Lgals6 Galectin-6 in Mus musculus

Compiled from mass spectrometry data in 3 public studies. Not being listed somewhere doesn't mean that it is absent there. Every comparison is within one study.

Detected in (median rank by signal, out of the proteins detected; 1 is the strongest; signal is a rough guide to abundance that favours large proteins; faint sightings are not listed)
• colon (Mus musculus with Citrobacter rodentium) — rank 240 of 4700 (1 study)
• feces (microbial community with Mus musculus) — rank 130 of 680 (1 study)
• intestinal epithelial cells — rank 950 of 7300 (1 study)